# Orc2, Origin recognition complex subunit 2 in Mus musculus [Q60862]

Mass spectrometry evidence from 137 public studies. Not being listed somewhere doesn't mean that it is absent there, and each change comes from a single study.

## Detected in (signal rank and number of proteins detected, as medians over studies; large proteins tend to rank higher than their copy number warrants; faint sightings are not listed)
  muscle stem cells | #1400 of 6900 (1 study)
  CGR8 cells | #1700 of 6000 (1 study)
  spermatocytes | #1800 of 7000 (1 study)
  pluripotent stem cells | #1900 of 7000 (1 study)
  MH22a cells | #2000 of 6300 (1 study)
  immortalized macrophages | #1900 of 4900 (1 study)
  embryonic stem cells | #2100 of 5000 (19 studies, middle half 2000 to 2400)
  Ba/F3 cells | #2100 of 5300 (2 studies, 1800 to 2500)
  gastruloids | #2100 of 5000 (1 study)
  spermatogonia | #2300 of 5900 (2 studies, 2200 to 2500)
  lymph node T cells | #2700 of 7000 (1 study)
  retinal progenitor cells | #2300 of 4700 (1 study)
  CD8+ T cells | #2800 of 6700 (9 studies, middle half 2500 to 3000)
  hepatoma cells | #3100 of 8600 (1 study)
  somites | #3000 of 7500 (1 study)
  anterior presomitic mesoderm | #3000 of 7500 (1 study)
  spinal cord neural stem cells | #2600 of 5400 (1 study)
  Th2 cells | #3000 of 7200 (2 studies, 2800 to 3200)
  posterior presomitic mesoderm | #3100 of 7400 (1 study)
  B16-F10 cells | #3200 of 7400 (1 study)
  Hoxb8 progenitor cells | #2600 of 4800 (1 study)
  Neuro-2a cells | #3200 of 7200 (2 studies, 2800 to 3600)
  blood progenitor cells | #3600 of 8300 (1 study)
  B cells | #3500 of 7500 (1 study)
  head | #3100 of 5800 (1 study)
  ML-1 cells | #3400 of 7000 (1 study)
  round spermatids | #3500 of 7000 (1 study)
  Th17 cells | #3300 of 6000 (1 study)
  activated B cells | #3800 of 7800 (2 studies, 2900 to 4600)
  MEF cells | #3100 of 5100 (1 study)
  MutuDC cells | #3500 of 6400 (1 study)
  blastocyst | #3100 of 5200 (2 studies, 2900 to 3300)
  IMG microglial cells | #3800 of 7700 (2 studies, 3400 to 4300)
  MIN6 cells | #4000 of 8300 (1 study)
  neural stem cells | #3400 of 6000 (2 studies, 1300 to 5500)
  NIH-3T3 cells | #3600 of 6800 (2 studies, 3500 to 3800)
  cytotoxic T cells | #3600 of 6700 (4 studies, 3200 to 4100)
  BMA3.1A7 cells | #3300 of 5500 (1 study)
  activated splenocytes | #3200 of 5000 (1 study)
  Hepa 1-6 cells | #3900 of 7800 (1 study)
  activated CD4+ T cells | #3100 of 4600 (2 studies, 2700 to 3400)
  neocortex | #3200 of 5100 (1 study)
  hematopoietic progenitor cells | #3700 of 6600 (1 study)
  J774A.1 cells | #3500 of 5900 (1 study)
  preCFU-E bone marrow progenitors | #3000 of 4400 (1 study)
  embryo | #3400 of 5700 (1 study)
  embryonic fibroblasts | #3700 of 6500 (5 studies, 2800 to 5700)
  CD4+ T cells | #3900 of 7100 (5 studies, 2900 to 3900)
  RAW264.7 cells | #3500 of 5700 (2 studies, 3300 to 3700)
  LLC cells | #3400 of 5500 (1 study)
  BV-2 cells | #3700 of 6200 (3 studies, 3200 to 4800)
  T cells | #3900 of 6800 (2 studies, 3600 to 4200)
  AML cells | #3600 of 5600 (1 study)
  fibroblasts | #3300 of 4800 (1 study)
  immortalized bone marrow-derived macrophages | #3700 of 5700 (2 studies, 3400 to 4000)
  E0771 cells | #3800 of 6000 (1 study)
  spleen | #4600 of 8600 (3 studies, 3100 to 4800)
  mIMCD3 cells | #3700 of 5400 (1 study)
  spinal cord stem cell cultures | #4500 of 7700 (1 study)
  colon epithelial cells | #4000 of 6200 (2 studies, 2900 to 5100)
  embryo head | #4400 of 7400 (1 study)
  bone marrow-derived macrophages | #4800 of 7800 (1 study)
  C2C12 cells | #4800 of 7200 (1 study)
  thalamus | #5500 of 8800 (1 study)
  ovary | #5400 of 7900 (1 study)
  testis | #6000 of 8900 (2 studies, 4700 to 7300)

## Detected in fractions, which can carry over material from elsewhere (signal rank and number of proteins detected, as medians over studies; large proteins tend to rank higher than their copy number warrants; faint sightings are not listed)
  embryonic stem cells, mitotic chromosomes | #280 of 3100 (1 study)
  pluripotent stem cells, chromatin | #520 of 5600 (1 study)
  embryonic stem cells, chromatin | #560 of 3400 (6 studies, 400 to 850)
  embryonic stem cells, nucleus | #690 of 4200 (3 studies, 550 to 900)
  embryonic stem cells, nuclear extract | #750 of 3200 (2 studies, 650 to 850)
  C2C12 cells, nucleus | #1200 of 5800 (1 study)

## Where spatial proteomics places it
  nuclear chromatin | E14TG2a cells
  chromatin | E14TG2a cells

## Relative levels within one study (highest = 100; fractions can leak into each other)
  fractions of neural stem cells: nucleus 100, whole 22, cytosol 9

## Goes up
  primary B cells from mouse lymph nodes, activated in culture | LPS + IL-4 stimulation vs naive | 6.5× (n=3)
  CD19+ B cells sorted from lymph nodes of adult C57BL/6 mice | LPS and IL-4 (24 h) vs naive | 2× (n=3)
  B cells purified from lymph nodes of adult C57BL/6 mice | anti-CD40 + IL-4 (40 h) vs naive | 1.8× (n=3)
  B cells purified from lymph nodes of adult C57BL/6 mice | anti-IgM (40 h) vs naive | 2.9× (n=3)
  B cells purified from lymph nodes of adult C57BL/6 mice | anti-IgM + anti-CD40 (40 h) vs naive | 5.2× (n=3)
  B cells purified from lymph nodes of adult C57BL/6 mice | anti-IgM + anti-CD40 + IL-4 (40 h) vs naive | 3.6× (n=3)
  B cells purified from lymph nodes of adult C57BL/6 mice | anti-IgM + IL-4 (40 h) vs naive | 2× (n=3)
  CD8+ T cells from wild-type mice | CD3/CD28 stimulation for 48 h vs not stimulated, Foxk1 knockout | 2× (n=4)
  EpCAM+ colonic epithelial cells sorted from distal colon of C57BL/6 mice | wild-type C. rodentium-attached cells (6 dpi) vs uninfected | 1.3× (n=3)
  EpCAM+ colonic epithelial cells sorted from distal colon of C57BL/6 mice | CRM12 C. rodentium-attached cells (6 dpi) vs uninfected | 1.4× (n=3)
  mouse embryonic fibroblasts and early iPSC colonies during reprogramming with Yamanaka factors | CYLD-deficient vs wild-type, day 4 of reprogramming | 1.7× (n=3)
  intestinal epithelial cells isolated from the colon of mice | wild-type Citrobacter rodentium infection vs uninfected | 1.4× (n=2)
  Slc33a1 knockout KPK mouse lung cancer cells | Slc33a1 knockout with empty vector vs Slc33a1 cDNA add-back | 1.5× (n=3)
  mouse embryonic fibroblast (MEF) cells | osmotic stress (sucrose 450 mosm/L, 24 h) vs control medium, both mock transfected | 1.6× (n=5)
  allograft tumors of mouse melanoma cells grown in C57BL/6 mice | Ndufs4 knockout vs non-targeting control | 1.4× (n=4)
  oocytes isolated from mouse ovaries | postnatal day 15 vs day 10 | 3.7× (n=6)
  sorted male germ cells from mouse testis | early pachytene vs zygotene spermatocytes | 2.7× (n=3)

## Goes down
  immortalized mouse macrophages with CRISPR MARCKS knockout | LPS (6 h) vs untreated, in MARCKS knockout cells | 1.5× (n=3)
  mouse kidney medullary (KM) cells | ethanol vs untreated, in wild-type cells | quantified only in WT untreated (n=3)
  mouse macrophages in culture | Neisseria OMVs (50 µg/mL, 24 h) vs PBS | 2.3× (n=3)
  cultured primary mouse mast cells | IgE and IL-33 vs untreated | 1.6× (n=4)
  cultured primary mouse mast cells | IgE, IL-4 and IL-33 vs untreated | 2.7× (n=4)
  oocyte-like cells (mini-oocytes) induced in culture from mouse embryonic stem cells vs fully grown oocytes collected from ovaries of mice | 4F mini-oocytes (day 21) vs in vivo fully grown oocytes | 2.2× (n=3)
  oocyte-like cells (mini-oocytes) induced in culture from mouse embryonic stem cells vs fully grown oocytes collected from ovaries of mice | 8F mini-oocytes (day 21) vs in vivo fully grown oocytes | 2.8× (n=3)
  oocytes isolated from mouse ovaries | postnatal day 5 vs day 2 | 3.8× (n=6)
  primary myoblasts isolated from mouse gastrocnemius muscle and expanded in culture | ERK inhibitor (24 h) vs DMSO | quantified only in DMSO control (n=3)
  sorted male germ cells from mouse testis | zygotene vs leptotene spermatocytes | 14× (n=3)
  spleen of C57BL/6J mice | 4 weeks vs 1 week of age | 2× (n=10)
  spleen of C57BL/6J mice | 8 weeks vs 4 weeks of age | 1.9× (n=10)

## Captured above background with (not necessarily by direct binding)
  anti-HA pull-downs from mouse B3 pre-B cells | HA-IKZF1 wild-type pull-down vs control cells pull-down | quantified only in IKZF1 wild type (n=3)
  nuclear extracts of mouse embryonic stem cells incubated with beads | Klf2 pull-down vs control pull-down | 2.2× (n=2, technical repeats)
  anti-FLAG pull-downs from nuclear extracts of mouse E14 embryonic stem cells | Mta3-FLAG pull-down vs untagged control pull-down | quantified only in Mta3 bait (n=3, technical repeats)
  streptavidin pull-downs of nuclear lysates from mouse embryonic stem cells expressing BASU-tagged constructs | CBX1 reader-BASU pull-down vs nuclear BASU alone | 12× (n=4)
  streptavidin pull-downs of nuclear lysates from mouse embryonic stem cells expressing BASU-tagged constructs | CBX7 reader-BASU pull-down vs nuclear BASU alone | 6.1× (n=4)
  streptavidin pull-downs of nuclear lysates from mouse embryonic stem cells expressing BASU-tagged constructs | CBX7-TAF3 dual reader-BASU pull-down vs nuclear BASU alone | 2.6× (n=4)
  streptavidin pull-downs of nuclear lysates from mouse embryonic stem cells expressing BASU-tagged constructs | TAF3 reader-BASU pull-down vs nuclear BASU alone | 2.3× (n=4)
  streptavidin pull-downs of nuclear lysates from mouse embryonic stem cells expressing BASU-tagged constructs | MBD1 MBD reader-BASU pull-down vs nuclear BASU alone | 3.7× (n=4)
  mitotic lysate pellet of metaphase-arrested mouse E14Tg2a embryonic stem cells | flow-sorted mitotic chromosomes vs mitotic lysate pellet | 7.1× (n=3)
  streptavidin pull-downs after antibody-targeted ProtA-Turbo biotinylation in mouse embryonic stem cells | H3K9me3-targeted ProtA-Turbo vs IgG-targeted control, in Suv39h wild-type cells | 2.6× (n=2)
  streptavidin pull-downs after antibody-targeted ProtA-Turbo biotinylation in mouse embryonic stem cells | H3K9me3-targeted ProtA-Turbo vs IgG-targeted control, in Suv39h1/2 double knockout cells | 2.8× (n=3)
  ChIP pull-downs of crosslinked chromatin from mouse R1E embryonic stem cells | TRF2 ChIP vs IgG ChIP | 2.8× (n=4)
  anti-FLAG pull-downs from nuclear extracts of mouse embryonic stem cells | Flag-SUZ12-L pull-down vs untagged Suz12 knockout | quantified only in SUZ12-L rescue (n=3)
  streptavidin pull-downs of biotinylated proteins from S-phase synchronized mouse NIH3T3 cells | MCM2-TurboID pull-down vs control | quantified only in MCM2 (n=2)

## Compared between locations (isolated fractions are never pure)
  fractions of E14 mouse embryonic stem cells | nuclear extract vs cytosolic fraction | quantified only in Nuclear extract (n=2)
  mouse neural stem cells | nucleus vs whole cell input | 4.5× higher (n=4)
  mouse neural stem cells | nucleus vs cytosol | 10× higher (n=4)